== I79_012584 – Neurogenic locus notch-like protein 2, Cricetulus griseus ==

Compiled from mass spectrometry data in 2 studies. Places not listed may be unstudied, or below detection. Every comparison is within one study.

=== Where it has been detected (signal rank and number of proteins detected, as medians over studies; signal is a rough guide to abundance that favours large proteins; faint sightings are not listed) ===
CHO-K1GS cells  rank 1600 of 4700 (1 study)
CHO-K1 cells  rank 3000 of 5500 (1 study)

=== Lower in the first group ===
stationary phase (168 h) vs exponential growth phase (96 h) [non-antibody-producing CHO-K1GS cells grown in shake-flask culture]: 2.2x (n=4)